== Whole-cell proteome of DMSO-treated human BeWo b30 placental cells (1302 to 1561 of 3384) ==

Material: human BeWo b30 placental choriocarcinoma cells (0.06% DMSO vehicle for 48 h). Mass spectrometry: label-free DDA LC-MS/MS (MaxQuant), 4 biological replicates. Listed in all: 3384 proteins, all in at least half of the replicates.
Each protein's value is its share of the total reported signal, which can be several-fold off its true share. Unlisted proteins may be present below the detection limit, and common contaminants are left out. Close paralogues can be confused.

rank	gene_name	amount (ppm)	seen_in
1302	DLAT	70	4/4
1303	TDRP	70	4/4
1304	GPKOW	70	4/4
1305	EPN1	69	4/4
1306	NT5DC1	69	4/4
1307	NDUFA7	69	4/4
1308	POGLUT3	69	4/4
1309	TIMM10	69	4/4
1310	SRM	69	4/4
1311	URI1	69	4/4
1312	BRK1	69	4/4
1313	DR1	68	4/4
1314	TTN	68	4/4
1315	CEP170	68	4/4
1316	MRPS35	68	4/4
1317	DYNC1LI2	68	4/4
1318	KCT2	68	4/4
1319	WDHD1	68	4/4
1320	NARS1	68	4/4
1321	SMC1A	67	4/4
1322	PNISR	67	4/4
1323	PIP4K2C	67	4/4
1324	ZNF593	67	4/4
1325	MNAT1	67	4/4
1326	REXO2	67	4/4
1327	TOMM40	67	4/4
1328	PSMB6	67	4/4
1329	CEBPA	67	4/4
1330	DCUN1D1	67	4/4
1331	COX6C	67	4/4
1332	DNAJB6	67	4/4
1333	MRPL11	66	4/4
1334	Q6ZSR9	66	4/4
1335	RAVER1	66	4/4
1336	BOD1L1	66	4/4
1337	DENR	66	4/4
1338	MPP1	66	4/4
1339	CTDP1	66	3/4
1340	SH3KBP1	66	4/4
1341	HMG20A	66	4/4
1342	GART	66	4/4
1343	PDHX	66	4/4
1344	MAP7	66	4/4
1345	RALA	66	4/4
1346	FDX1	65	4/4
1347	UBXN7	65	4/4
1348	NUDCD2	65	4/4
1349	TUFT1	65	4/4
1350	COPB1	65	4/4
1351	HGS	65	4/4
1352	NECTIN1	65	4/4
1353	SCAF8	65	4/4
1354	PAIP1	65	4/4
1355	PFDN4	65	4/4
1356	RPL9	64	4/4
1357	PPP5C	64	4/4
1358	GPATCH4	64	4/4
1359	PSMD14	64	4/4
1360	POLR2C	64	4/4
1361	SNAP29	64	4/4
1362	MICALL1	64	4/4
1363	NPTN	64	4/4
1364	PITPNB	63	4/4
1365	TCEAL4	63	4/4
1366	EEF1E1	63	4/4
1367	ZMYND8	63	4/4
1368	METAP1	63	4/4
1369	ACLY	63	4/4
1370	SNRPB2	63	4/4
1371	TRMT10C	63	4/4
1372	SURF2	63	4/4
1373	CTCF	62	4/4
1374	RRP15	62	4/4
1375	PEG3	62	4/4
1376	PSME3IP1	62	4/4
1377	TIMM50	62	4/4
1378	SDHA	62	4/4
1379	CCDC88C	62	4/4
1380	MACROH2A1	62	4/4
1381	DARS1	62	4/4
1382	PAPOLA	62	4/4
1383	BCAP31	62	4/4
1384	SNX18	61	4/4
1385	P3H1	61	4/4
1386	NCSTN	61	4/4
1387	PSMA2	61	4/4
1388	ACAA2	61	4/4
1389	SPINT1	60	4/4
1390	UBR7	60	4/4
1391	SCO1	60	4/4
1392	LAMB2	60	4/4
1393	QRICH1	60	4/4
1394	EIF2AK2	60	4/4
1395	VPS4A	60	4/4
1396	ABHD11	60	4/4
1397	CCDC43	60	4/4
1398	PGM3	60	4/4
1399	VRK1	60	4/4
1400	KPNA3	60	4/4
1401	TBCE	59	4/4
1402	ITSN1	59	4/4
1403	AHSA1	59	4/4
1404	RDX	59	4/4
1405	TIMM9	59	4/4
1406	COPS4	59	4/4
1407	ESD	59	4/4
1408	COA6	59	4/4
1409	WDR77	59	4/4
1410	MRPL43	59	4/4
1411	ARID1A	59	4/4
1412	ECHDC3	59	4/4
1413	RTF2	59	4/4
1414	MCM6	59	4/4
1415	GNB1	59	4/4
1416	ITPA	58	4/4
1417	SYAP1	58	4/4
1418	ZMAT2	58	4/4
1419	RAB18	58	4/4
1420	TMA16	58	4/4
1421	NOSIP	58	4/4
1422	SEC13	58	4/4
1423	LYPLA1	58	4/4
1424	POM121C	58	4/4
1425	PCYT1A	58	4/4
1426	STX8	58	4/4
1427	LIG3	58	4/4
1428	AKR7A2	58	4/4
1429	DDX42	58	4/4
1430	KDM3B	58	4/4
1431	DNAH10	58	3/4
1432	ZNRD2	58	4/4
1433	GOLGA5	58	4/4
1434	LSM2	58	4/4
1435	ARFGAP1	58	4/4
1436	LSM6	57	4/4
1437	PPP2R1B	57	4/4
1438	SH3GLB1	57	4/4
1439	DCTN1	57	4/4
1440	RPS2	57	4/4
1441	NRAS	57	4/4
1442	TXNRD1	57	4/4
1443	GSS	57	4/4
1444	RACGAP1	57	4/4
1445	MSH6	57	4/4
1446	NTMT1	57	4/4
1447	URM1	57	4/4
1448	CHORDC1	56	4/4
1449	MRPS7	56	4/4
1450	SDE2	56	4/4
1451	CLPP	56	4/4
1452	PPFIBP1	56	4/4
1453	ARF1	56	4/4
1454	GSTK1	56	4/4
1455	RAD23A	56	4/4
1456	PEF1	56	4/4
1457	EFTUD2	56	4/4
1458	CEP43	56	4/4
1459	SRA1	55	4/4
1460	CHAMP1	55	4/4
1461	MRPL53	55	4/4
1462	TOM1	55	4/4
1463	RARS1	55	4/4
1464	SLC30A1	55	4/4
1465	TRA2A	55	4/4
1466	TRIAP1	55	4/4
1467	DNAH6	55	3/4
1468	SLTM	55	4/4
1469	INCENP	55	4/4
1470	RPS6	54	4/4
1471	PRP4K	54	4/4
1472	VPS36	54	4/4
1473	CAND1	54	4/4
1474	FRMPD3	54	4/4
1475	NDUFB10	54	4/4
1476	PPP2R2A	54	4/4
1477	MRPL44	54	4/4
1478	COPS5	54	4/4
1479	NDUFB9	54	4/4
1480	LONP1	53	4/4
1481	WASL	53	4/4
1482	GBP1	53	4/4
1483	LUC7L	53	4/4
1484	MOB1A	53	4/4
1485	BRD3	53	4/4
1486	SNRPA	53	4/4
1487	CTNNBL1	53	4/4
1488	STAM2	53	4/4
1489	SAR1A	53	4/4
1490	MCMBP	53	4/4
1491	SH3BP1	53	4/4
1492	SEC16A	53	4/4
1493	SIL1	53	4/4
1494	UBE2D3	53	4/4
1495	HUWE1	53	4/4
1496	RTF1	52	4/4
1497	FTO	52	4/4
1498	GTF2A1	52	4/4
1499	H2BC19P	52	4/4
1500	MMUT	52	4/4
1501	GMPS	52	4/4
1502	MTDH	52	4/4
1503	NUDT1	52	4/4
1504	CHLSN	52	4/4
1505	ADK	52	4/4
1506	FKBP9	52	4/4
1507	CD276	52	4/4
1508	SP6	52	4/4
1509	RPL24	51	4/4
1510	SYNJ2BP	51	4/4
1511	NUSAP1	51	4/4
1512	PUM1	51	4/4
1513	PTK7	51	4/4
1514	RPL7	51	4/4
1515	CNOT3	51	4/4
1516	SFSWAP	51	4/4
1517	DLG1	51	4/4
1518	NELFA	50	4/4
1519	NPC2	50	4/4
1520	AKR1A1	50	4/4
1521	EIF3A	50	4/4
1522	TRIP11	50	4/4
1523	ARGLU1	50	4/4
1524	CSDE1	50	4/4
1525	MYL6B	50	4/4
1526	KIF2C	50	4/4
1527	COPZ1	50	4/4
1528	CHMP1A	50	4/4
1529	SMS	50	4/4
1530	LEMD2	50	4/4
1531	BRD7	50	4/4
1532	DDB1	50	4/4
1533	SFXN1	50	4/4
1534	LIG1	50	4/4
1535	MRPS6	50	4/4
1536	TLE3	50	4/4
1537	SMC3	49	4/4
1538	STRN4	49	4/4
1539	MED19	49	4/4
1540	XRCC1	49	4/4
1541	DPF3	49	4/4
1542	ACAA1	49	4/4
1543	RNF20	49	4/4
1544	AKT1S1	49	4/4
1545	NAA50	49	4/4
1546	EIF1AD	49	4/4
1547	CKAP5	49	4/4
1548	DLGAP4	49	4/4
1549	CDK11A	49	4/4
1550	FAM169A	49	4/4
1551	COIL	48	4/4
1552	SCARB2	48	4/4
1553	POU2F1	48	4/4
1554	DNMT3B	48	4/4
1555	POLR2E	48	4/4
1556	MED1	48	4/4
1557	HSPB8	48	4/4
1558	PPP4R2	48	4/4
1559	ECH1	48	4/4
1560	LYRM7	48	4/4
1561	NLN	48	4/4